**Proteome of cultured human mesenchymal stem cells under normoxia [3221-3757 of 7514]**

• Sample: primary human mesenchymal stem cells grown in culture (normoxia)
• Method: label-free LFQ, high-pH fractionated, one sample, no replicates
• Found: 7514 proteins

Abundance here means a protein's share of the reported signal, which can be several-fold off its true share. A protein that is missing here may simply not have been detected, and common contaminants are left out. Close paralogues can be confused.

• TRRAP — 23 ppm
• RPP30 — 23 ppm
• SHC1 — 23 ppm
• VAV2 — 23 ppm
• FKBP11 — 23 ppm
• DDX3Y — 23 ppm
• RBPJ — 23 ppm
• CDC23 — 23 ppm
• COX17 — 23 ppm
• ASH2L — 23 ppm
• SPA17 — 23 ppm
• DDX19B — 23 ppm
• ENDOG — 23 ppm
• BCAR3 — 23 ppm
• POLDIP2 — 23 ppm
• NUP160 — 23 ppm
• STRIP1 — 23 ppm
• H3-3A/H3-5 — 23 ppm
• SCARB2 — 23 ppm
• OSBPL11 — 23 ppm
• PHAX — 23 ppm
• NACC1 — 23 ppm
• C11orf54 — 23 ppm
• POLR1B — 23 ppm
• NOL10 — 23 ppm
• DUSP12 — 23 ppm
• ZNF428 — 23 ppm
• TICAM2/TMED7 — 23 ppm
• MRPS34 — 23 ppm
• SHPK — 22 ppm
• DERA — 22 ppm
• PDPK1 — 22 ppm
• C9orf78 — 22 ppm
• MRPL44 — 22 ppm
• BPNT2 — 22 ppm
• ARMCX3 — 22 ppm
• MRPL16 — 22 ppm
• HDDC3 — 22 ppm
• CEP164 — 22 ppm
• VPS51 — 22 ppm
• DAP3 — 22 ppm
• AGK — 22 ppm
• DHX37 — 22 ppm
• ELMO1 — 22 ppm
• MED12 — 22 ppm
• NISCH — 22 ppm
• PLD3 — 22 ppm
• NUP85 — 22 ppm
• CEP350 — 22 ppm
• IRAK4 — 22 ppm
• ADO — 22 ppm
• RABL6 — 22 ppm
• DNAAF10 — 22 ppm
• NOL11 — 22 ppm
• ARHGAP10 — 22 ppm
• GTF3C5 — 22 ppm
• KANK1 — 22 ppm
• ITPRID2 — 22 ppm
• TSC22D4 — 22 ppm
• GMFG — 22 ppm
• PHF2 — 22 ppm
• MTMR9 — 22 ppm
• MAP2K4 — 22 ppm
• CEP131 — 22 ppm
• MAP1LC3B/MAP1LC3B2 — 22 ppm
• ETFDH — 22 ppm
• CASC3 — 22 ppm
• BPGM — 22 ppm
• SNRNP35 — 22 ppm
• LAMTOR2 — 22 ppm
• SYVN1 — 22 ppm
• UBE2Q1 — 22 ppm
• GOSR1 — 22 ppm
• CD9 — 22 ppm
• CEP41 — 22 ppm
• TXNRD2 — 22 ppm
• TBCC — 22 ppm
• BACC1 — 22 ppm
• GGA2 — 22 ppm
• MIB1 — 22 ppm
• RPTOR — 22 ppm
• NCBP3 — 22 ppm
• SMARCA1 — 22 ppm
• PIP4K2C — 22 ppm
• IGLC2 — 22 ppm
• KMT2A — 22 ppm
• PNKP — 22 ppm
• NLE1 — 22 ppm
• NHP2 — 22 ppm
• IWS1 — 22 ppm
• SP1 — 22 ppm
• MRPS27 — 22 ppm
• PLXND1 — 22 ppm
• ARHGAP4 — 22 ppm
• FTO — 22 ppm
• PUS1 — 22 ppm
• PAAF1 — 22 ppm
• RABGAP1L — 22 ppm
• SEPTIN5 — 22 ppm
• DHX16 — 21 ppm
• RBM33 — 21 ppm
• LAS1L — 21 ppm
• PREB — 21 ppm
• NAGA — 21 ppm
• CENPV — 21 ppm
• DDX41 — 21 ppm
• DARS2 — 21 ppm
• MRPL37 — 21 ppm
• CASP4 — 21 ppm
• YTHDC2 — 21 ppm
• SLC25A24 — 21 ppm
• PAF1 — 21 ppm
• GSK3A — 21 ppm
• M6PR — 21 ppm
• ECE1 — 21 ppm
• RBM22 — 21 ppm
• OAS3 — 21 ppm
• MRPL46 — 21 ppm
• GLMN — 21 ppm
• TBCEL — 21 ppm
• DLGAP4 — 21 ppm
• SNX18 — 21 ppm
• SLC4A2 — 21 ppm
• SIN3A — 21 ppm
• DAPK3 — 21 ppm
• AGO1 — 21 ppm
• PPP1R10 — 21 ppm
• RAPGEF6 — 21 ppm
• DIS3L2 — 21 ppm
• NDUFS4 — 21 ppm
• C19orf53 — 21 ppm
• SUMO3 — 21 ppm
• NUDT4 — 21 ppm
• IAH1 — 21 ppm
• MID1 — 21 ppm
• RBM19 — 21 ppm
• ERGIC1 — 21 ppm
• ZC2HC1A — 21 ppm
• ATP6V1F — 21 ppm
• CD2BP2 — 21 ppm
• RRP15 — 21 ppm
• RIMOC1 — 21 ppm
• NSD1 — 21 ppm
• HEXIM1 — 21 ppm
• MRPS35 — 21 ppm
• MED15 — 21 ppm
• C6orf120 — 21 ppm
• MIX23 — 21 ppm
• ARAF — 21 ppm
• CMC1 — 21 ppm
• WRNIP1 — 21 ppm
• RDH14 — 21 ppm
• LUC7L — 21 ppm
• GEMIN4 — 21 ppm
• GALNT10 — 21 ppm
• ASCC1 — 21 ppm
• CHD3 — 21 ppm
• LIG1 — 21 ppm
• SPATS2 — 21 ppm
• NOL7 — 21 ppm
• HECTD3 — 21 ppm
• ARIH2 — 21 ppm
• FOXP1 — 21 ppm
• UBR7 — 21 ppm
• ADPGK — 21 ppm
• REXO4 — 21 ppm
• RABEPK — 21 ppm
• LSM4 — 21 ppm
• MAP3K20 — 21 ppm
• SFSWAP — 21 ppm
• SDE2 — 21 ppm
• DOCK9 — 21 ppm
• NAXD — 21 ppm
• UNC119B — 21 ppm
• TRIM33 — 21 ppm
• MBOAT7 — 21 ppm
• SARS2 — 21 ppm
• ARPP19 — 21 ppm
• TBC1D2B — 21 ppm
• SLC4A7 — 21 ppm
• USP25 — 21 ppm
• SCAF1 — 21 ppm
• ZNF184 — 21 ppm
• MRPL43 — 21 ppm
• THOC5 — 20 ppm
• MGMT — 20 ppm
• ZNF207 — 20 ppm
• LRSAM1 — 20 ppm
• LEMD2 — 20 ppm
• WIPI2 — 20 ppm
• NOL9 — 20 ppm
• POLR2H — 20 ppm
• PWP2 — 20 ppm
• ADA — 20 ppm
• DHRS1 — 20 ppm
• RMDN2 — 20 ppm
• LONP2 — 20 ppm
• RBM42 — 20 ppm
• TRIP13 — 20 ppm
• CPNE2 — 20 ppm
• TASOR — 20 ppm
• NDUFS7 — 20 ppm
• RNF31 — 20 ppm
• RABIF — 20 ppm
• ARFGEF2 — 20 ppm
• AACS — 20 ppm
• NUDT3 — 20 ppm
• SDSL — 20 ppm
• MAD2L1 — 20 ppm
• CSNK1D — 20 ppm
• QNG1 — 20 ppm
• ASAP2 — 20 ppm
• XPO4 — 20 ppm
• RBM7 — 20 ppm
• CHLSN — 20 ppm
• WASHC2C — 20 ppm
• METTL13 — 20 ppm
• DDX10 — 20 ppm
• DDX52 — 20 ppm
• TRMT2A — 20 ppm
• NELFB — 20 ppm
• SPRYD7 — 20 ppm
• CNOT2 — 20 ppm
• WIPI1 — 20 ppm
• UBQLN2 — 20 ppm
• WAPL — 20 ppm
• QTRT1 — 20 ppm
• ZNF318 — 20 ppm
• TRIAP1 — 20 ppm
• VPS36 — 20 ppm
• ZMAT2 — 20 ppm
• CNTNAP1 — 20 ppm
• ADISSP — 20 ppm
• PPHLN1 — 20 ppm
• STK4 — 20 ppm
• CNPY4 — 20 ppm
• CNOT9 — 20 ppm
• COX7A2 — 20 ppm
• SMC1B — 20 ppm
• DIAPH2 — 20 ppm
• UBA7 — 20 ppm
• HPX — 20 ppm
• KIF1C — 20 ppm
• TTC27 — 20 ppm
• FAM107B — 20 ppm
• MRPS7 — 20 ppm
• ZFP62 — 20 ppm
• UTP15 — 20 ppm
• FBXL18 — 20 ppm
• COIL — 20 ppm
• TAOK2 — 20 ppm
• EXOSC1 — 20 ppm
• DNASE2 — 20 ppm
• ZBTB7A — 20 ppm
• RSL24D1 — 20 ppm
• ITGA1 — 20 ppm
• DCAF13 — 20 ppm
• TCF20 — 20 ppm
• TRIM22 — 20 ppm
• MRPS18B — 20 ppm
• TRAPPC11 — 20 ppm
• SELENOM — 20 ppm
• PDCL3 — 20 ppm
• SPAST — 20 ppm
• ATP5F1D — 20 ppm
• RYBP — 20 ppm
• CIZ1 — 20 ppm
• TLK2 — 20 ppm
• WDR46 — 20 ppm
• LSM1 — 20 ppm
• RBCK1 — 20 ppm
• NUDT9 — 20 ppm
• KNTC1 — 19 ppm
• CASP6 — 19 ppm
• GATD1 — 19 ppm
• TUBA4A — 19 ppm
• ZFAND1 — 19 ppm
• GLYR1 — 19 ppm
• AUP1 — 19 ppm
• MICAL3 — 19 ppm
• AGAP3 — 19 ppm
• CGGBP1 — 19 ppm
• MRPS28 — 19 ppm
• ARF6 — 19 ppm
• RGS14 — 19 ppm
• ARF5 — 19 ppm
• HELZ — 19 ppm
• NOL8 — 19 ppm
• NIP7 — 19 ppm
• MAGI1 — 19 ppm
• COBLL1 — 19 ppm
• ZNF787 — 19 ppm
• NUDCD3 — 19 ppm
• DNMBP — 19 ppm
• EPM2AIP1 — 19 ppm
• NME7 — 19 ppm
• UTP11 — 19 ppm
• POLR2I — 19 ppm
• EHHADH — 19 ppm
• STAG2 — 19 ppm
• LENG8 — 19 ppm
• ARHGEF6 — 19 ppm
• PXK — 19 ppm
• EXOSC2 — 19 ppm
• HDAC6 — 19 ppm
• METTL14 — 19 ppm
• OTUD4 — 19 ppm
• MOCS3 — 19 ppm
• C8orf33 — 19 ppm
• VPS13A — 19 ppm
• TMA16 — 19 ppm
• PIK3CA — 19 ppm
• ZNF148 — 19 ppm
• PPP2R1B — 19 ppm
• ARSB — 19 ppm
• S100A16 — 19 ppm
• PSTPIP2 — 19 ppm
• UBXN7 — 19 ppm
• MNAT1 — 19 ppm
• THADA — 19 ppm
• CHURC1 — 19 ppm
• CYB5B — 19 ppm
• DNAJB12 — 19 ppm
• ATM — 19 ppm
• PDE4DIP — 19 ppm
• FOSL2 — 19 ppm
• IQGAP3 — 19 ppm
• CDYL — 19 ppm
• UEVLD — 19 ppm
• TOMM22 — 19 ppm
• KIF15 — 19 ppm
• MRPL53 — 19 ppm
• HTRA2 — 19 ppm
• CAPN7 — 19 ppm
• MED23 — 19 ppm
• WDR74 — 19 ppm
• KIAA1143 — 19 ppm
• CRYBG3 — 19 ppm
• BIN2 — 19 ppm
• NOP16 — 19 ppm
• CEP43 — 19 ppm
• ATXN1 — 19 ppm
• TMCO1 — 19 ppm
• CLNS1A — 19 ppm
• MALT1 — 19 ppm
• DNAJA3 — 19 ppm
• UVRAG — 19 ppm
• ARHGAP15 — 19 ppm
• L3HYPDH — 19 ppm
• ATP5ME — 18 ppm
• DYRK1A — 18 ppm
• SNAPIN — 18 ppm
• PCBP4 — 18 ppm
• LAMA4 — 18 ppm
• ITGB2 — 18 ppm
• SELENOO — 18 ppm
• OARD1 — 18 ppm
• PPP6R2 — 18 ppm
• YIF1A — 18 ppm
• DYNC2H1 — 18 ppm
• EIPR1 — 18 ppm
• LZIC — 18 ppm
• ABCC4 — 18 ppm
• SCRN3 — 18 ppm
• UTP6 — 18 ppm
• MAP1LC3A — 18 ppm
• SCPEP1 — 18 ppm
• COL11A1 — 18 ppm
• TM9SF4 — 18 ppm
• ARHGDIB — 18 ppm
• PI4KB — 18 ppm
• AVL9 — 18 ppm
• IFT140 — 18 ppm
• SLC1A4 — 18 ppm
• CCNT1 — 18 ppm
• ZMYM4 — 18 ppm
• PPIE — 18 ppm
• COMMD3 — 18 ppm
• TP53BP2 — 18 ppm
• DCTN6 — 18 ppm
• PARG — 18 ppm
• ARMC1 — 18 ppm
• MORC2 — 18 ppm
• RB1 — 18 ppm
• LAMP2 — 18 ppm
• ESPNL — 18 ppm
• PIEZO1 — 18 ppm
• VTI1B — 18 ppm
• FRMD6 — 18 ppm
• PPP4R3A — 18 ppm
• TEX2 — 18 ppm
• THNSL1 — 18 ppm
• THOC7 — 18 ppm
• PSD3 — 18 ppm
• CMTR1 — 18 ppm
• PCCB — 18 ppm
• ZC3HAV1L — 18 ppm
• RING1 — 18 ppm
• TOR1A — 18 ppm
• MRPL41 — 18 ppm
• TBC1D17 — 18 ppm
• MAGT1 — 18 ppm
• MMADHC — 18 ppm
• MIPEP — 18 ppm
• NFS1 — 18 ppm
• UTP4 — 18 ppm
• DOCK2 — 18 ppm
• DBT — 18 ppm
• IGKC — 18 ppm
• POLD2 — 18 ppm
• MAN1A1 — 18 ppm
• ZNF768 — 18 ppm
• RUNX1 — 18 ppm
• WDR37 — 18 ppm
• ARL1 — 18 ppm
• ELP3 — 18 ppm
• ZMYM3 — 18 ppm
• MRPL40 — 18 ppm
• RIPK2 — 18 ppm
• PIP5K1A — 18 ppm
• TXLNG — 18 ppm
• CCZ1/CCZ1B — 18 ppm
• WDR33 — 18 ppm
• MFF — 18 ppm
• MRPL28 — 18 ppm
• CCDC51 — 18 ppm
• MRPL45 — 18 ppm
• C2CD5 — 18 ppm
• PCYOX1 — 18 ppm
• MYD88 — 18 ppm
• ZNF143 — 18 ppm
• C11orf98 — 18 ppm
• GTF2H4 — 18 ppm
• CETN2 — 18 ppm
• KEAP1 — 18 ppm
• ECM1 — 18 ppm
• NEDD1 — 18 ppm
• CDK2AP1 — 18 ppm
• PIGT — 18 ppm
• TRAF5 — 18 ppm
• IGFBP2 — 18 ppm
• THOC6 — 18 ppm
• TSSC4 — 18 ppm
• APIP — 17 ppm
• RECQL5 — 17 ppm
• EMC2 — 17 ppm
• SELENOS — 17 ppm
• WDR7 — 17 ppm
• SBNO1 — 17 ppm
• ETV6 — 17 ppm
• SRFBP1 — 17 ppm
• VWA8 — 17 ppm
• INIP — 17 ppm
• RBM5 — 17 ppm
• FTH1 — 17 ppm
• ANO10 — 17 ppm
• MVK — 17 ppm
• ARID2 — 17 ppm
• ARB2A — 17 ppm
• EHMT1 — 17 ppm
• EXOSC7 — 17 ppm
• DICER1 — 17 ppm
• ELP4 — 17 ppm
• RBBP5 — 17 ppm
• MRPS15 — 17 ppm
• RNF7 — 17 ppm
• DOCK1 — 17 ppm
• NR2E3 — 17 ppm
• TRIM26 — 17 ppm
• FAM50B — 17 ppm
• STOM — 17 ppm
• IGFBP3 — 17 ppm
• CPSF4 — 17 ppm
• OS9 — 17 ppm
• IMPACT — 17 ppm
• MAPKBP1 — 17 ppm
• LTN1 — 17 ppm
• NIBAN1 — 17 ppm
• MT-CO2 — 17 ppm
• TFIP11 — 17 ppm
• ZNF526 — 17 ppm
• NT5DC3 — 17 ppm
• NOC4L — 17 ppm
• CTPS2 — 17 ppm
• NEPRO — 17 ppm
• TERF2IP — 17 ppm
• IKBKB — 17 ppm
• HSPA13 — 17 ppm
• TRAM1 — 17 ppm
• RPL7L1 — 17 ppm
• DCP1A — 17 ppm
• FNBP1L — 17 ppm
• AATF — 17 ppm
• CPT2 — 17 ppm
• CISD1 — 17 ppm
• GAR1 — 17 ppm
• IRF8 — 17 ppm
• RSRC2 — 17 ppm
• PBXIP1 — 17 ppm
• TMED2 — 17 ppm
• TYMS — 17 ppm
• ARHGAP12 — 17 ppm
• DCAF7 — 17 ppm
• TM9SF2 — 17 ppm
• BCL9 — 17 ppm
• ZFP36L2 — 17 ppm
• GEMIN8 — 17 ppm
• DIMT1 — 17 ppm
• OVCA2 — 17 ppm
• RAB11FIP1 — 17 ppm
• AFG2B — 17 ppm
• TP53RK — 17 ppm
• ACOT13 — 17 ppm
• CAMK1D — 17 ppm
• TBC1D22A — 17 ppm
• TOR1B — 17 ppm
• MLH1 — 17 ppm
• EIF4ENIF1 — 17 ppm
• PCCA — 17 ppm
• HACD2 — 17 ppm
• MRPL2 — 17 ppm
• RNF14 — 17 ppm
• GOLPH3L — 17 ppm
• GSS — 17 ppm
• MGLL — 17 ppm
• RAB32 — 17 ppm
• XIAP — 17 ppm
• CEP44 — 17 ppm
• POLE3 — 17 ppm
• MACROD1 — 17 ppm
• CISD2 — 17 ppm
• CASP8 — 17 ppm
• TIMM8B — 17 ppm
• ERRFI1 — 17 ppm
• ATP1B3 — 17 ppm
• ENC1 — 17 ppm
• HACD3 — 17 ppm